Human pericardial fluid proteome from cardiac surgery patients with coronary artery disease or aortic stenosis

Pericardial fluid was collected during heart surgery from patients with coronary artery disease or with severe aortic stenosis undergoing valve replacement. This fluid bathes the heart; it is partly a filtrate of blood but also carries heart-derived factors. Before gel-based shotgun proteomics, samples were fractionated with EDTA-coated magnetic nanoparticles, and the bead-bound fraction was analysed to reduce the dominance of albumin.

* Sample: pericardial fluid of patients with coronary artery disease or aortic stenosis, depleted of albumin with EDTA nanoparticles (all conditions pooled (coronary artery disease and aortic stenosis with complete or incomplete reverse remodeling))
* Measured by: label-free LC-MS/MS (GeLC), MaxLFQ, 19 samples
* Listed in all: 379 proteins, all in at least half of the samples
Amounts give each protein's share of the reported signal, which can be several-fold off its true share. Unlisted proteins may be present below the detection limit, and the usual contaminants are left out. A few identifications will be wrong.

rank	gene	abundance (ppm)	seen_in
1	ALB	190000	19/19
2	C3	90000	19/19
3	IGHG1	65000	19/19
4	CFH	53000	19/19
5	C4A	42000	19/19
6	GSN	42000	19/19
7	FN1	27000	19/19
8	PLG	23000	19/19
9	CFB	21000	19/19
10	FGA	21000	19/19
11	IGKC	21000	19/19
12	SERPING1	17000	19/19
13	FGG	17000	19/19
14	FGB	15000	19/19
15	HRG	15000	19/19
16	SERPINF1	15000	19/19
17	APOA1	14000	19/19
18	PRG4	13000	19/19
19	APOH	13000	19/19
20	C5	12000	19/19
21	KNG1	12000	19/19
22	IGHG3	12000	19/19
23	IGLC2	11000	19/19
24	HBB	10000	19/19
25	F12	9900	19/19
26	VTN	8700	19/19
27	APOB	8700	19/19
28	HPX	7900	19/19
29	ITIH4	7800	19/19
30	C7	7200	19/19
31	C9	7100	19/19
32	IGHM	6500	19/19
33	C8B	6200	19/19
34	CFD	6000	19/19
35	TF	5300	19/19
36	SERPINA1	5300	19/19
37	IGHA1	4500	19/19
38	HBA1	4500	19/19
39	QSOX1	4200	19/19
40	IGHG2	4100	19/19
41	C6	4000	19/19
42	A2M	3800	19/19
43	SERPINA4	3800	19/19
44	SERPINA3	3600	19/19
45	APOA4	3300	19/19
46	KLKB1	3300	19/19
47	C4BPA	2700	19/19
48	ACTG1/ACTB	2500	19/19
49	PGLYRP2	2500	19/19
50	CP	2400	19/19
51	GC	2400	19/19
52	CFHR1	2400	19/19
53	IGLL5/IGLC1	2200	19/19
54	IGFALS	2100	19/19
55	C8A	2100	19/19
56	AHSG	2100	19/19
57	C8G	2000	19/19
58	CFI	2000	19/19
59	F2	2000	19/19
60	C1QC	1900	19/19
61	SERPINC1	1800	19/19
62	ECM1	1600	19/19
63	ITIH2	1500	19/19
64	C1R	1500	19/19
65	C1QB	1500	19/19
66	IGHV3-15	1500	19/19
67	HABP2	1500	19/19
68	LBP	1400	19/19
69	CLU	1400	19/19
70	C1S	1300	19/19
71	CLEC3B	1300	19/19
72	CPB2	1300	19/19
73	SERPINA5	1200	19/19
74	ORM1	1200	19/19
75	IGKV3-20	1200	19/19
76	SERPIND1	1100	19/19
77	FBLN1	1100	19/19
78	APCS	1100	19/19
79	SVEP1	1000	19/19
80	HP	1000	19/19
81	APOE	970	19/19
82	LGALS3BP	930	19/19
83	TGFBI	910	19/19
84	A1BG	900	19/19
85	MST1	890	19/19
86	SELENOP	840	19/19
87	F11	830	19/19
88	SERPINF2	810	19/19
89	EEF1A1P5/EEF1A1	810	19/19
90	LYZ	810	19/19
91	IGHG4	770	19/19
92	VIM	750	19/19
93	C4B	730	19/19
94	EZR	720	19/19
95	PROS1	720	19/19
96	PON1	700	19/19
97	ITIH1	690	19/19
98	TTR	660	19/19
99	PKM	650	19/19
100	C1QA	620	19/19
101	IGHV3-7/IGHV3-21/IGHV3-48/…	570	19/19
102	ITLN1	540	19/19
103	AMBP	520	19/19
104	KRT19	510	19/19
105	MSLN	500	19/19
106	TIMP1	500	19/19
107	IGKV2-30/IGKV2D-30	500	19/19
108	IGKV1-5	480	19/19
109	PLTP	460	19/19
110	HSPG2	440	19/19
111	LUM	440	19/19
112	PCOLCE	430	19/19
113	IGKV3D-11/IGKV3-11	430	18/19
114	TUBA1B/TUBA4A	420	19/19
115	C2	410	19/19
116	APOD	390	19/19
117	IGLV3-9	390	19/19
118	MSN	380	19/19
119	IGKV2-24	370	19/19
120	COL6A3	370	19/19
121	GAPDH	370	19/19
122	CFP	360	19/19
123	IGLV1-51	350	17/19
124	CFHR2	330	19/19
125	RARRES2	330	19/19
126	NRP1	320	19/19
127	IGLV1-47/IGLV1-44	320	19/19
128	ORM2	310	19/19
129	MYH9	280	19/19
130	APOC3	280	19/19
131	COMP	270	19/19
132	EFEMP1	270	19/19
133	MOGAT2	270	17/19
134	PHGDH	270	17/19
135	HGFAC	270	19/19
136	ENO1	250	19/19
137	COL18A1	240	19/19
138	IGKV1-17	230	19/19
139	KRT8	220	16/19
140	CD14	220	19/19
141	IGKV4-1	220	19/19
142	CD5L	220	19/19
143	AGT	200	19/19
144	LMNA	200	19/19
145	ASS1	190	10/19
146	FLNA	190	17/19
147	LPA	180	19/19
148	PAM	180	19/19
149	JCHAIN	180	19/19
150	HBD	170	10/19
151	CST3	160	19/19
152	TUBB/TUBB2B	160	19/19
153	IGHV4-38-2/IGHV4-30-4/IGHV4-61/…	160	19/19
154	IGHV6-1	160	15/19
155	ALDOA	160	19/19
156	TLN1	150	19/19
157	HSP90AA1	150	19/19
158	IGFBP2	140	19/19
159	PRDX6	130	17/19
160	IQGAP1	130	16/19
161	ADH1B/ADH1A	130	16/19
162	ANXA2/ANXA2P2	130	19/19
163	IGHD	130	18/19
164	IGKV3D-15	130	18/19
165	IGHV3-49	130	16/19
166	IGLV3-21	130	16/19
167	EEF2	120	19/19
168	RNASE1	120	15/19
169	F13A1	120	19/19
170	SAA4	120	15/19
171	APOA2	120	18/19
172	LDHA	120	19/19
173	ANG	110	19/19
174	CRIP1	110	18/19
175	APOL1	100	16/19
176	IGFBP7	100	19/19
177	IGFBP6	100	19/19
178	IGFBP3	100	19/19
179	ANXA1	97	19/19
180	RBP4	95	19/19
181	CAP1	95	18/19
182	MARCO	94	18/19
183	IGFBP5	94	19/19
184	HTRA1	92	19/19
185	THBS4	91	17/19
186	POSTN	91	19/19
187	OGN	90	19/19
188	HSPB1	88	19/19
189	IGLV3-19	87	11/19
190	HPR	87	19/19
191	CHI3L1	87	19/19
192	CPN2	87	19/19
193	SERPINA10	85	19/19
194	CRTAC1	84	19/19
195	AFM	83	19/19
196	IGKV1D-39/IGKV1-39	81	19/19
197	HNRNPA2B1	80	17/19
198	DKK3	79	16/19
199	CORO1A	79	17/19
200	HMGB1	77	17/19
201	ABI3BP	75	18/19
202	IGFBP4	73	19/19
203	IGKV1-27	70	19/19
204	C4BPB	69	16/19
205	KRT18	68	18/19
206	CAPN2	68	17/19
207	NCL	67	17/19
208	HSP90B1	64	18/19
209	LRRN4	64	19/19
210	IGLV3-10	63	12/19
211	RAN	63	17/19
212	EHD1	60	18/19
213	RNASE4	60	18/19
214	S100A8	59	19/19
215	HNRNPK	58	16/19
216	IGHV3-33/IGHV3-30-3/IGHV3-66/…	57	12/19
217	HNRNPU	55	16/19
218	IGLC7	54	17/19
219	UGP2	52	18/19
220	DPYSL2	50	18/19
221	CFHR5	50	19/19
222	ITIH3	49	17/19
223	CLIC1	49	15/19
224	HNRNPD	48	15/19
225	KRT7	47	12/19
226	FCGBP	47	17/19
227	IGHV5-51/IGHV5-10-1	46	12/19
228	PDIA3	46	17/19
229	APOM	46	13/19
230	CORO1C	45	14/19
231	PPIA	45	17/19
232	COL1A1	44	14/19
233	CLSTN1	42	19/19
234	CPN1	41	19/19
235	CFL1	41	19/19
236	F13B	40	17/19
237	SSC5D	40	12/19
238	HSP90AB1	39	19/19
239	CLTC	39	16/19
240	THBS1	38	19/19
241	HNRNPC/HNRNPCL4/HNRNPCL1/…	38	17/19
242	CAPN1	38	19/19
243	IGLV9-49	37	15/19
244	IGKV1-16	36	18/19
245	IGHV1-2	36	10/19
246	DCN	36	16/19
247	HSPA1B/HSPA1A	36	19/19
248	LASP1	34	16/19
249	HSPA5	34	18/19
250	H1-2/H1-4/H1-3/…	34	16/19
251	PABPC1	34	18/19
252	S100A9	34	15/19
253	CRIP2	33	14/19
254	F9	33	18/19
255	HSPA8/HSPA2	32	18/19
256	COL6A1	32	18/19
257	MAPK1	32	17/19
258	F5	32	16/19
259	SERPINA6	32	19/19
260	PCBP1	31	14/19
261	EEF1G	31	14/19
262	PTBP1	31	16/19
263	C1RL	30	16/19
264	FCN3	30	12/19
265	YWHAZ	30	18/19
266	MYL6	29	16/19
267	FHL1	29	12/19
268	PSMD12	29	10/19
269	H2BC13/H2BC14/H2BC15/…	29	16/19
270	H2AC14/H2AC12/H2AJ/…	29	19/19
271	DSP	28	14/19
272	LRP1	28	13/19
273	TNC	28	16/19
274	PGK1	27	14/19
275	TIMP2	27	16/19
276	COL1A2	26	18/19
277	CAT	26	19/19
278	XRCC6	25	11/19
279	RPS19	25	14/19
280	SULT1A4/SULT1A3	25	12/19
281	CAPNS1	25	14/19
282	DYNC1H1	24	14/19
283	KLK11	23	12/19
284	RPS7	23	16/19
285	SNX2	23	12/19
286	H4C1	23	13/19
287	RPL10A	22	12/19
288	CCT3	22	13/19
289	PRDX2	22	13/19
290	ILF3	21	12/19
291	IGF2	21	11/19
292	MAPRE1	21	12/19
293	TKT	21	16/19
294	VCP	20	11/19
295	SEPTIN2	20	15/19
296	MTHFD1	20	13/19
297	VARS1	19	13/19
298	DPP4	19	15/19
299	FETUB	19	13/19
300	IMPDH2	19	15/19
301	UBA52/RPS27A/UBB/…	18	15/19
302	FBLN2	18	11/19
303	CETP	18	13/19
304	VSIG4	18	17/19
305	SYNCRIP	17	11/19
306	MGAT1	17	11/19
307	CORO1B	17	16/19
308	LAMA2	17	12/19
309	MFGE8	17	10/19
310	SPTBN1	16	11/19
311	GPX3	16	12/19
312	IGHV2-26	16	11/19
313	LCP1	16	19/19
314	IGKV2-29/IGKV2D-29/IGKV2D-26	16	11/19
315	EHD2	15	13/19
316	ANXA5	15	13/19
317	GNAI2	15	11/19
318	EHD4	15	12/19
319	ACTN4	15	13/19
320	MYH10	15	11/19
321	JUP	15	14/19
322	PEBP4	15	11/19
323	DPYSL3	15	12/19
324	PLEC	15	14/19
325	RPS16	14	11/19
326	F10	14	11/19
327	NHERF1	14	12/19
328	LGALS3	14	13/19
329	PRDX1	14	10/19
330	LTF	14	12/19
331	ILF2	14	12/19
332	XRCC5	13	11/19
333	LTBP2	13	10/19
334	GNPTG	13	13/19
335	CAPZA1	13	13/19
336	ACTR3	13	14/19
337	ARPC4	13	12/19
338	CLIC5	12	10/19
339	LAMC1	12	12/19
340	COPG1	12	12/19
341	CXCL12	12	14/19
342	GPLD1	12	16/19
343	PRELP	11	13/19
344	APRT	11	14/19
345	SAMHD1	11	15/19
346	LRRC47	11	13/19
347	CCT4	11	11/19
348	RPS3	11	13/19
349	FERMT3	11	13/19
350	CAND1	11	11/19
351	GSTP1	10	11/19
352	PA2G4	10	11/19
353	SPON1	10	11/19
354	FBN1	9.9	12/19
355	ENPP2	9.7	11/19
356	RPL5	9.4	11/19
357	RPLP0/RPLP0P6	9.4	11/19
358	TNXB	9.3	10/19
359	EIF4A1	9.1	14/19
360	SFPQ	8.8	10/19
361	AGRN	8.7	10/19
362	SARS1	8.7	10/19
363	CCT6A	8.6	11/19
364	GNB2/GNB4	8.6	10/19
365	CCT8	8.3	12/19
366	DDX39B/DDX39A	8.3	11/19
367	ATP5F1B	8.1	10/19
368	PCBP2/PCBP3	7.9	11/19
369	APEX1	7	10/19
370	LGALS1	6.9	10/19
371	TAGLN2	6.9	11/19
372	ARHGAP1	6.9	11/19
373	RPS6KA3	6.8	10/19
374	RPS4X/RPS4Y1	6.6	13/19
375	PROCR	6.4	12/19
376	WARS1	6.4	12/19
377	CCT2	5.8	10/19
378	SAA1	5.7	10/19
379	WDR1	5.5	10/19

Values are each protein's share of the total signal in a pool of samples from all 40 patients, not absolute amounts. The most abundant proteins are mainly plasma proteins: complement components, immunoglobulins, fibrinogen chains, apolipoproteins and protease inhibitors, along with hemoglobin. This reflects the fluid's origin as a blood filtrate and the blood present in it. Proteoglycan 4 (lubricin), which lubricates serosal surfaces, also ranks highly. Albumin is still the top protein despite the depletion step, and the nanoparticle fractionation changes the relative amounts from those in native fluid.